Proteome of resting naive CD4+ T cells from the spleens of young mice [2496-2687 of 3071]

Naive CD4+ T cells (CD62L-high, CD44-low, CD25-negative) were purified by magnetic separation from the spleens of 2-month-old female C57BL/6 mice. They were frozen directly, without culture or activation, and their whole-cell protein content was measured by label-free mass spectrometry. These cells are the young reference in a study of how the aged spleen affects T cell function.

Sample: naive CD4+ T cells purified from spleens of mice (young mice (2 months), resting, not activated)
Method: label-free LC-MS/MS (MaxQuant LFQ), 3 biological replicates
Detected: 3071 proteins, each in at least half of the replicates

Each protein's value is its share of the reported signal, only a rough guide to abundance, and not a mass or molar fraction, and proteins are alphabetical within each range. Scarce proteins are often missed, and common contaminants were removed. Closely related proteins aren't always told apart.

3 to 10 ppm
Golgi resident protein GCP60 (Acbd3); Acetyl-coenzyme A synthetase 2-like, mitochondrial (Acss1); Actin-related protein 10 (Actr10); RAC-alpha serine/threonine-protein kinase (Akt1); Ankyrin repeat domain-containing protein 17 (Ankrd17); Apoptotic protease-activating factor 1 (Apaf1); ADP-ribosylation factor GTPase-activating protein 1 (Arfgap1); Rho guanine nucleotide exchange factor 7 (Arhgef7); ADP-ribosylation factor-like protein 3 (Arl3); Armadillo repeat-containing protein 8 (Armc8); T-cell ecto-ADP-ribosyltransferase 2 (Art2b); Acid ceramidase (Asah1); Ubiquitin-like modifier-activating enzyme ATG7 (Atg7); V-type proton ATPase subunit E 1 (Atp6v1e1); V-type proton ATPase subunit F (Atp6v1f); BRISC and BRCA1-A complex member 1 (Babam1); BH3-interacting domain death agonist (Bid); B-TFIID TATA-box-binding protein-associated factor 1 OS (Btaf1).
E3 ubiquitin-protein ligase CBL-B (Cblb); Coiled-coil domain-containing protein 9 (Ccdc9); CD2 antigen cytoplasmic tail-binding protein 2 (Cd2bp2); CD82 antigen (Cd82); Centromere protein V (Cenpv); Chromodomain-helicase-DNA-binding protein 1-like (Chd1l); Cholesin (Chlsn); Probable cytosolic iron-sulfur protein assembly protein CIAO1 (Ciao1); CLIP-associating protein 2 (Clasp2); ATP-dependent Clp protease proteolytic subunit, mitochondrial (Clpp); Lipid scramblase CLPTM1L (Clptm1l); Clustered mitochondria protein homolog (Cluh); Carboxypeptidase M (Cpm); Carnitine O-palmitoyltransferase 2, mitochondrial (Cpt2); Pre-mRNA-splicing factor CWC22 homolog (Cwc22); Cytohesin-4 (Cyth4); Death domain-associated protein 6 (Daxx); DDB1- and CUL4-associated factor 13 (Dcaf13).
mRNA-decapping enzyme 1A (Dcp1a); Deoxyribose-phosphate aldolase (Dera); DIS3-like exonuclease 2 (Dis3l2); Disks large-associated protein 4 (Dlgap4); Thymidylate kinase (Dtymk); tRNA-dihydrouridine(47) synthase [NAD(P)(+)]-like (Dus3l); Eukaryotic translation initiation factor 1b (Eif1b); Translation initiation factor eIF2B subunit alpha (Eif2b1); ER membrane protein complex subunit 1 (Emc1); ER membrane protein complex subunit 2 (Emc2); Endoplasmic reticulum membrane protein complex subunit 7 (Emc7); Echinoderm microtubule-associated protein-like 3 (Eml3); Beta-enolase (Eno3); Transcription and mRNA export factor ENY2 (Eny2); Epithelial-stromal interaction protein 1 (Epsti1); Erbin (Erbin); Ergosterol biosynthetic protein 28 homolog (Erg28); FYVE, RhoGEF and PH domain-containing protein 3 (Fgd3).
Glutamate--cysteine ligase regulatory subunit (Gclm); FAD-linked sulfhydryl oxidase ALR (Gfer); Glucose-induced degradation protein 8 homolog (Gid8); GRB10-interacting GYF protein 2 (Gigyf2); Golgi phosphoprotein 3 (Golph3); Glutathione synthetase (Gss); Guanylate kinase (Guk1); Ig-like domain-containing protein OS (H2-Q4); Porphobilinogen deaminase (Hmbs); Hydroxysteroid dehydrogenase-like protein 2 (Hsdl2); Cytokine receptor common subunit gamma (Il2rg); Integrator complex subunit 4 (Ints4); Interferon regulatory factor 9 (Irf9); Iron-sulfur cluster assembly 2 homolog, mitochondrial (Isca2); Integrin beta-7 (Itgb7); Tyrosine-protein kinase JAK1 (Jak1); Kinesin-like protein KIF11 (Kif11); Protein KTI12 homolog (Kti12).
Ribosomal biogenesis protein LAS1L (Las1l); LETM1 domain-containing protein 1 (Letmd1); DNA ligase 3 (Lig3); Lipase maturation factor 2 (Lmf2); Lysophosphatidylcholine acyltransferase 1 (Lpcat1); Lysophospholipid acyltransferase 5 (Lpcat3); Leucine-rich repeat and calponin homology domain-containing protein 1 (Lrch1); DISP complex protein LRCH3 (Lrch3); Leucine-rich repeat and calponin homology domain-containing protein 4 (Lrch4); Large subunit GTPase 1 homolog (Lsg1); Protein LSM12 (Lsm12); Lymphocyte antigen 6C1 (Ly6c1); MAP kinase-activating death domain protein (Madd); Dual specificity mitogen-activated protein kinase kinase 3 (Map2k3); Dual specificity mitogen-activated protein kinase kinase 4 (Map2k4); LRP chaperone MESD (Mesd); UPF0598 protein C8orf82 homolog (MGI:1925941); Splicing factor C9orf78 homolog (MGI:2385132).
MMS19 nucleotide excision repair protein homolog (Mms19); Mannose-P-dolichol utilization defect 1 protein (Mpdu1); 55 kDa erythrocyte membrane protein (Mpp1); Large ribosomal subunit protein bL28m (Mrpl28); Unconventional myosin-Ic (Myo1c); Unconventional myosin-IXb (Myo9b); N-alpha-acetyltransferase 30 (Naa30); NGFI-A-binding protein 2 (Nab2); Alpha-N-acetylgalactosaminidase (Naga); Gamma-soluble NSF attachment protein (Napg); Nicastrin (Ncstn); Serine/threonine-protein kinase Nek9 (Nek9); NF-kappa-B inhibitor beta (Nfkbib); Nuclear transcription factor Y subunit beta (Nfyb); Nucleoside diphosphate kinase 3 (Nme3); RNA-binding protein NOB1 (Nob1); Nucleolar complex protein 2 homolog (Noc2l); Cytosolic purine 5'-nucleotidase (Nt5c2).
NudC domain-containing protein 3 (Nudcd3); Protein-arginine deiminase type-2 (Padi2); Platelet-activating factor acetylhydrolase IB subunit alpha1 (Pafah1b3); Protein mono-ADP-ribosyltransferase PARP14 (Parp14); Protein polybromo-1 (Pbrm1); 6PF2K domain-containing protein OS (Pfkfb3); ATP-dependent 6-phosphofructokinase, muscle type (Pfkm); Phosphatidylinositol 4-kinase alpha (Pi4ka); PIH1 domain-containing protein 1 (Pih1d1); Membrane-associated phosphatidylinositol transfer protein 1 (Pitpnm1); Proteolipid protein 2 (Plp2); DNA-directed RNA polymerases I and III subunit RPAC2 (Polr1d); Serum paraoxonase/arylesterase 2 (Pon2); Peptidyl-prolyl cis-trans isomerase-like 3 (Ppil3); Protein phosphatase 1 regulatory subunit 14B (Ppp1r14b); Serine/threonine-protein phosphatase 2A 56 kDa regulatory subunit gamma isoform (Ppp2r5c); Protein kinase C delta type (Prkcd); Protein arginine N-methyltransferase 3 (Prmt3).
PH and SEC7 domain-containing protein 4 (Psd4); Ran-binding protein 9 (Ranbp9); RNA-binding protein 5 (Rbm5); RNA-binding protein 7 (Rbm7); Recombining binding protein suppressor of hairless (Rbpj); Replication factor C subunit 5 (Rfc5); Receptor-interacting serine/threonine-protein kinase 1 (Ripk1); Ribonuclease H2 subunit A (Rnaseh2a); Ribonuclease H2 subunit C (Rnaseh2c); Active regulator of SIRT1 (Rps19bp1); Ras-related GTP-binding protein C (Rragc); Ribosome biogenesis regulatory protein homolog (Rrs1); Scaffold attachment factor B2 (Safb2); RING-type domain-containing protein OS (Scaf11); Selenocysteine lyase (Scly); Protein SDA1 homolog (Sdad1); Translocation protein SEC63 homolog (Sec63); Semaphorin-4D (Sema4d).
Leukocyte elastase inhibitor A (Serpinb1a); Leucine-rich repeat protein SHOC-2 (Shoc2); Stromal membrane-associated protein 2 (Smap2); Synaptosomal-associated protein 23 (Snap23); Spindlin-1 (Spin1); Signal transducer and activator of transcription 4 (Stat4); Striatin-3 (Strn3); Syntaxin-5 (Stx5); Syntaxin-7 (Stx7); Syntaxin-8 (Stx8); SURP and G-patch domain-containing protein 1 (Sugp1); Surfeit locus protein 2 (Surf2); Pre-mRNA-splicing factor SYF2 (Syf2); Transcription initiation factor TFIID subunit 10 (Taf10); Transcription initiation factor TFIID subunit 6 (Taf6); Tax1-binding protein 1 homolog (Tax1bp1); TBC1 domain family member 1 (Tbc1d1); TBC1 domain family member 17 (Tbc1d17).
Tuftelin-interacting protein 11 (Tfip11); THAP domain-containing protein 11 (Thap11); Mitochondrial import inner membrane translocase subunit Tim10 (Timm10); Triokinase/FMN cyclase (Tkfc); Protein kish-A (Tmem167a); Transmembrane protein 214 (Tmem214); Thioredoxin-related transmembrane protein 2 (Tmx2); Traf2 and NCK-interacting protein kinase (Tnik); Tumor protein p63-regulated gene 1-like protein (Tprg1l); Translocating chain-associated membrane protein 1 (Tram1); Trafficking protein particle complex subunit 5 (Trappc5); E3 ubiquitin-protein ligase TRIM65 (Trim65); tRNA methyltransferase 10 homolog C (Trmt10c); tRNA (guanine(37)-N(1))-methyltransferase (Trmt5); Tumor susceptibility gene 101 protein (Tsg101); Tetratricopeptide repeat protein 1 (Ttc1); Thioredoxin domain-containing protein 12 (Txndc12); Ubiquitin-like modifier-activating enzyme 5 (Uba5).
Ubiquitin-like protein 4A (Ubl4a); Ubiquitin-like domain-containing CTD phosphatase 1 (Ublcp1); UBX domain-containing protein 6 (Ubxn6); Ubiquitin carboxyl-terminal hydrolase 15 (Usp15); Small subunit processome component 20 homolog (Utp20); Vacuolar protein sorting-associated protein 26A (Vps26a); Vacuolar protein sorting-associated protein 33B (Vps33b); WASH complex subunit 2 (Washc2); DNA repair protein XRCC1 (Xrcc1); YLP motif-containing protein 1 (Ylpm1); Zinc finger C3HC-type protein 1 (Zc3hc1); Zinc finger protein 788 OS (Zfp788).